SULT1C2 Sulfotransferase 1C2 in Homo sapiens

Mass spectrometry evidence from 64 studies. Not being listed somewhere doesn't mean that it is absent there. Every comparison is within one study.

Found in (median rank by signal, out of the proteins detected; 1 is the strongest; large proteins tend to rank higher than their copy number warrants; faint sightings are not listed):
* HCCLM3 cells  rank 930 of 5800 (1 study)
* kidney tubulointerstitium  rank 1100 of 6800 (1 study)
* kidney cortex  rank 950 of 4600 (2 studies, 920 to 970)
* esophagus  rank 1400 of 4700 (2 studies, 1100 to 1600)
* kidney  rank 1200 of 3100 (8 studies, middle half 1200 to 1300)
* pancreatic duct-like organoids  rank 2000 of 5200 (2 studies, 1800 to 2200)
* gastric cancer cell lines  rank 2700 of 7500 (1 study)
* kidney tubules  rank 2300 of 5000 (1 study)
* C3A cells  rank 2000 of 3400 (1 study)
* Caki-2 cells  rank 2000 of 3300 (1 study)
* VL-17A cells  rank 2800 of 6100 (1 study)
* kidney tubular epithelial cells  rank 3500 of 9200 (1 study)
* DLD-1 cells  rank 2500 of 4600 (1 study)
* pancreatic tumor  rank 3500 of 8200 (2 studies)
* iPSC-derived midbrain progenitor cells  rank 3200 of 6700 (1 study)
* NCI-H660 cells  rank 3900 of 9500 (1 study)
* SW1463 cells  rank 3700 of 8600 (1 study)
* exocrine pancreas parenchyma  rank 3100 of 5900 (1 study)
* monocyte-derived macrophages  rank 2900 of 4300 (3 studies, 700 to 3600)
* Caco-2 cells (Homo sapiens with Severe acute respiratory syndrome coronavirus 2)  rank 3200 of 5200 (1 study)
* pancreatic stroma  rank 3400 of 5300 (1 study)
* renal proximal tubular epithelial cells (Homo sapiens with BK polyomavirus)  rank 4100 of 7500 (1 study)
* renal proximal tubular epithelial cells  rank 4100 of 7500 (1 study)
* jejunal enterocytes  rank 3700 of 6200 (1 study)
* HepG2 cells  rank 4300 of 7700 (7 studies, 1900 to 5200)
* Caco-2 cells  rank 3600 of 5200 (1 study)
* iPSC-derived retinal pigment epithelium  rank 4400 of 7600 (1 study)
* hESC-derived organoids  rank 4400 of 7200 (1 study)
* Jurkat cells  rank 4100 of 6200 (1 study)
* LS1034 cells  rank 4700 of 7900 (1 study)
* intestinal organoid monolayers (Homo sapiens with microbial community)  rank 4300 of 6300 (1 study)
* A549 cells  rank 4800 of 7800 (2 studies, 3400 to 6300)
* retinal pigment epithelium  rank 4700 of 7100 (1 study)
* LS180 cells  rank 5900 of 11000 (1 study)
* microglia  rank 4900 of 7200 (1 study)
* colorectal tumor  rank 6000 of 10000 (1 study)
* MIA PaCa-2 cells  rank 5800 of 8600 (1 study)
* HEK293 cells  rank 7400 of 11000 (1 study)
* Huh7 cells  rank 7500 of 11000 (1 study)

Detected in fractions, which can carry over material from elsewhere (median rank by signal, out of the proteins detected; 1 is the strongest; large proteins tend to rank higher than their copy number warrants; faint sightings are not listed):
* MHCC97L cells, extracellular vesicles  rank 430 of 1500 (1 study)

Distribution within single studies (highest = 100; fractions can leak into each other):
* biliary tract cancer cell lines 100, liver cancer cell lines 47, thyroid cancer cells 42, skin cancer cell lines 22, down to prostate cancer cell lines 10

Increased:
* 22Rv1 prostate cancer cells vs benign RWPE-1 cells, both in MEM — human 22Rv1 prostate cancer cells vs human RWPE-1 benign prostate epithelial cells — quantified only in 22Rv1 (n=3)
* Barrett's esophagus vs normal esophagus — esophageal biopsies from humans — 3× (n=5)
* neoplastic parenchyma vs histologically healthy acinar parenchyma — microdissected parenchymal regions of pancreas from pancreatic ductal adenocarcinoma patients — 3.2× (n=9)
* gefitinib-resistant HCC827/GR vs parental HCC827 — human HCC827 lung adenocarcinoma cells — quantified only in GR resistant (n=3)
* ATP5F1B knockout vs wild type — human HEK293 cells — quantified only in ATP5F1B KO (n=3)
* PNPLA3-I148M vs wild-type PNPLA3 — human Hep3B hepatoma cells with endogenous PNPLA3 (HiBiT-tagged) — 1.4× (n=8)
* 10 mM FAC vs untreated — human Huh7 hepatoma cells — 2.1× (n=4)
* 10 mM FAC with copper vs untreated — human Huh7 hepatoma cells — 2× (n=4)
* day 1 vs day 0 of neuronal differentiation — H9 human embryonic stem cells differentiating into induced neurons by NGN2 induction — 1.8× (n=2)
* day 2 vs day 0 of neuronal differentiation — H9 human embryonic stem cells differentiating into induced neurons by NGN2 induction — 1.5× (n=2)
* day 4 vs day 0 of neuronal differentiation — H9 human embryonic stem cells differentiating into induced neurons by NGN2 induction — 4.6× (n=2)
* day 6 vs day 0 of neuronal differentiation — H9 human embryonic stem cells differentiating into induced neurons by NGN2 induction — 2.9× (n=2)
* CDS2 knockout vs control sgRNA — human K562 leukemia cells — 2.6× (n=4)
* hepatocellular carcinoma tumor vs adjacent non-tumorous liver — immune cell-depleted cell pellets (tumor, hepatocyte and stromal cells) from liver tissue of patients with hepatocellular carcinoma — 3.2× (n=29)
* E14 (1 µM, 18 h) vs DMSO — human MM.1S multiple myeloma cells — 1.9× (n=4)
* day 59 duct-like organoids vs day 13 pancreatic progenitors — pancreatic cells differentiated in vitro from human embryonic stem cell line HUES8 — 15× (n=3)
* PC3 prostate cancer cells vs benign RWPE-1 cells, both in MEM — human PC3 prostate cancer cells vs human RWPE-1 benign prostate epithelial cells — quantified only in PC3 (n=3)
* Pladienolide B (1.5 nM, 48 h) vs untreated — human SW620 colorectal adenocarcinoma cells — 1.4× (n=3)

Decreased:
* 3D culture vs 2D culture — human C3A hepatocellular carcinoma cells — 2.3× (n=3)
* day 10 vs day 0 of neuronal differentiation — H9 human embryonic stem cells differentiating into induced neurons by NGN2 induction — 1.7× (n=2)
* day 12 vs day 0 of neuronal differentiation — H9 human embryonic stem cells differentiating into induced neurons by NGN2 induction — 2.3× (n=2)
* squamous cell carcinoma vs adenocarcinoma — early-stage non-small cell lung cancer tumours — 1.9× (n=32)
* large cell carcinoma vs adenocarcinoma — early-stage non-small cell lung cancer tumours — 1.6× (n=22)
* 48 h after enzymatic dissociation vs undissociated monolayer — human induced pluripotent stem cell-derived retinal pigment epithelium monolayers — 1.4× (n=3)